Proteins crosslinked to 28S rRNA in human HCT116 cells, released by targeted RNase H digestion (TREX)

HCT116 human colorectal carcinoma cells were UV-C crosslinked so that RNA-binding proteins stay covalently attached to their RNA. The adducts were purified from the TRIZOL interphase and annealed to antisense DNA oligonucleotides tiling the 28S rRNA segment of the 45S precursor. RNase H then cleaved the hybridised RNA and released the proteins bound there. Mock-treated samples without RNase H served as the control.

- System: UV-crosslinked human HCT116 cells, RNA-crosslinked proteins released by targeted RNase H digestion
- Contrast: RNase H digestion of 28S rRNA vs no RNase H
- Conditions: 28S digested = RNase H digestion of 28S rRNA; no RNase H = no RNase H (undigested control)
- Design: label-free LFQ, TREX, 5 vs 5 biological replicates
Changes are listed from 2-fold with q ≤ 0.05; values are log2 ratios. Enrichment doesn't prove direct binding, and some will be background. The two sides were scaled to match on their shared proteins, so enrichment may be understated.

Of 2319 proteins compared, 73 were enriched.

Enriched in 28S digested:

| symbol | protein id | protein | log2 ratio | replicates agreeing |
| --- | --- | --- | --- | --- |
| RPL22 | P35268 | Large ribosomal subunit protein eL22 | +4.4 | 5/5 |
| RPL29 | P47914 | Large ribosomal subunit protein eL29 | +3.9 | 5/5 |
| RPL31 | P62899 | Large ribosomal subunit protein eL31 | +3.7 | 5/5 |
| RPL8 | P62917 | Large ribosomal subunit protein uL2 | +3.2 | 5/5 |
| SIPA1L3 | O60292 | Signal-induced proliferation-associated 1-like protein 3 | +2.6 | 2/2 |
| NOP16 | Q9Y3C1 | Nucleolar protein 16 | +2.5 | 5/5 |
| DDX54 | Q8TDD1 | ATP-dependent RNA helicase DDX54 | +2.4 | 5/5 |
| NPTN | Q9Y639 | Neuroplastin | +2.3 | 5/5 |
| RPL34 | P49207 | Large ribosomal subunit protein eL34 | +2.3 | 5/5 |
| NCSTN | Q92542 | Nicastrin | +2.2 | 5/5 |
| LAMP1 | P11279 | Lysosome-associated membrane glycoprotein 1 | +2.2 | 5/5 |
| DAG1 | Q14118 | Dystroglycan 1 | +2.2 | 3/3 |
| RSRC2 | Q7L4I2 | Arginine/serine-rich coiled-coil protein 2 | +2.2 | 5/5 |
| RPS15 | P62841 | Small ribosomal subunit protein uS19 | +2.2 | 5/5 |
| RPL32 | P62910 | Large ribosomal subunit protein eL32 | +2.1 | 5/5 |
| PA2G4 | Q9UQ80 | Proliferation-associated protein 2G4 | +2.0 | 5/5 |
| PODXL | O00592 | Podocalyxin | +1.9 | 5/5 |
| EBNA1BP2 | Q99848 | Probable rRNA-processing protein EBP2 | +1.9 | 5/5 |
| SRSF5 | Q13243 | Serine/arginine-rich splicing factor 5 | +1.8 | 5/5 |
| GNL3L | Q9NVN8 | Guanine nucleotide-binding protein-like 3-like protein | +1.8 | 5/5 |
| RPL18A | Q02543 | Large ribosomal subunit protein eL20 | +1.7 | 5/5 |
| SRSF8 | Q9BRL6 | Serine/arginine-rich splicing factor 8 | +1.7 | 5/5 |
| NOLC1 | Q14978 | Nucleolar and coiled-body phosphoprotein 1 | +1.7 | 5/5 |
| MEX3D/MEX3A/MEX3B/… | Q86XN8 | RNA-binding protein MEX3D | +1.6 | 5/5 |
| RPS25 | P62851 | Small ribosomal subunit protein eS25 | +1.5 | 5/5 |
| RPL14 | P50914 | Large ribosomal subunit protein eL14 | +1.5 | 5/5 |
| SRSF10 | O75494 | Serine/arginine-rich splicing factor 10 | +1.5 | 5/5 |
| BTF3 | P20290 | Transcription factor BTF3 | +1.5 | 5/5 |
| CD44 | P16070 | CD44 antigen | +1.5 | 5/5 |
| RRS1 | Q15050 | Ribosome biogenesis regulatory protein homolog | +1.5 | 5/5 |
| CCDC124 | Q96CT7 | Coiled-coil domain-containing protein 124 | +1.4 | 5/5 |
| RPL23A | P62750 | Large ribosomal subunit protein uL23 | +1.4 | 5/5 |
| PRPF38B | Q5VTL8 | Pre-mRNA-splicing factor 38B | +1.4 | 5/5 |
| RPS2 | P15880 | Small ribosomal subunit protein uS5 | +1.4 | 5/5 |
| NOC3L | Q8WTT2 | Nucleolar complex protein 3 homolog | +1.4 | 5/5 |
| NSUN5 | Q96P11 | 28S rRNA (cytosine-C(5))-methyltransferase | +1.3 | 5/5 |
| PEBP1 | P30086 | Phosphatidylethanolamine-binding protein 1 | +1.2 | 5/5 |
| HDGFL2 | Q7Z4V5 | Hepatoma-derived growth factor-related protein 2 | +1.2 | 5/5 |
| RPL5 | P46777 | Large ribosomal subunit protein uL18 | +1.2 | 5/5 |
| LUC7L3 | O95232 | Luc7-like protein 3 | +1.2 | 5/5 |
| RPL36 | Q9Y3U8 | Large ribosomal subunit protein eL36 | +1.2 | 5/5 |
| RPL19 | P84098 | Large ribosomal subunit protein eL19 | +1.2 | 5/5 |
| PNISR | Q8TF01 | Arginine/serine-rich protein PNISR | +1.1 | 5/5 |
| NKTR | P30414 | NK-tumor recognition protein | +1.1 | 5/5 |
| ATRX | P46100 | Transcriptional regulator ATRX | +1.1 | 5/5 |
| NHP2 | Q9NX24 | H/ACA ribonucleoprotein complex subunit 2 | +1.1 | 5/5 |
| PNN | Q9H307 | Pinin | +1.1 | 5/5 |
| LEO1 | Q8WVC0 | RNA polymerase-associated protein LEO1 | +1.1 | 5/5 |
| SRRM2 | Q9UQ35 | Serine/arginine repetitive matrix protein 2 | +1.1 | 5/5 |
| AP3B1 | O00203 | AP-3 complex subunit beta-1 | +1.1 | 5/5 |
| PRPF40A | O75400 | Pre-mRNA-processing factor 40 homolog A | +1.1 | 5/5 |
| RPL7 | P18124 | Large ribosomal subunit protein uL30 | +1.1 | 5/5 |
| SLC4A7 | Q9Y6M7 | Sodium bicarbonate cotransporter 3 | +1.1 | 4/4 |
| ABCF2 | Q9UG63 | ATP-binding cassette sub-family F member 2 | +1.1 | 5/5 |
| HERC5 | Q9UII4 | E3 ISG15--protein ligase HERC5 | +1.1 | 5/5 |
| SNRPG/SNRPGP15 | P62308 | Small nuclear ribonucleoprotein G | +1.1 | 5/5 |
| MRPS18A | Q9NVS2 | Large ribosomal subunit protein mL66 | +1.1 | 5/5 |
| CSPG4 | Q6UVK1 | Chondroitin sulfate proteoglycan 4 | +1.1 | 5/5 |
| ZNF622 | Q969S3 | Cytoplasmic 60S subunit biogenesis factor ZNF622 | +1.1 | 5/5 |
| ZRANB2 | O95218 | Zinc finger Ran-binding domain-containing protein 2 | +1.1 | 5/5 |
| GNL2 | Q13823 | Nucleolar GTP-binding protein 2 | +1.0 | 5/5 |
| INSR | P06213 | Insulin receptor | +1.0 | 5/5 |
| CLN5 | O75503 | Bis(monoacylglycero)phosphate synthase CLN5 | +1.0 | 4/4 |
| MAGEB2 | O15479 | Melanoma-associated antigen B2 | +1.0 | 5/5 |
| ARL6IP4 | Q66PJ3 | ADP-ribosylation factor-like protein 6-interacting protein 4 | +1.0 | 5/5 |
| DDX56 | Q9NY93 | Probable ATP-dependent RNA helicase DDX56 | +1.0 | 5/5 |
| IWS1 | Q96ST2 | Protein IWS1 homolog | +1.0 | 5/5 |
| SEC61B | P60468 | Protein transport protein Sec61 subunit beta | +1.0 | 5/5 |
| GNL1 | P36915 | Guanine nucleotide-binding protein-like 1 | +1.0 | 5/5 |

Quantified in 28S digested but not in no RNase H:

| gene name | protein id | protein | replicates detected |
| --- | --- | --- | --- |
| SRSF4 | Q08170 | Serine/arginine-rich splicing factor 4 | 5/5 |
| PPIG | Q13427 | Peptidyl-prolyl cis-trans isomerase G | 5/5 |
| RP9 | Q8TA86 | Retinitis pigmentosa 9 protein | 4/5 |
| NAGPA | Q9UK23 | N-acetylglucosamine-1-phosphodiester alpha-N-acetylglucosaminidase | 4/5 |

Large ribosomal subunit proteins such as RPL22, RPL29, RPL31 and RPL8 lead the list, together with large-subunit assembly factors including NOP16, DDX54, EBNA1BP2, GNL3L and the 28S methyltransferase NSUN5. A group of membrane glycoproteins is also enriched (NPTN, nicastrin, LAMP1, dystroglycan, podocalyxin), along with SEC61B. These may reflect ribosomes bound to the endoplasmic reticulum or other co-purifying material, and should not be read as direct rRNA binders without further evidence.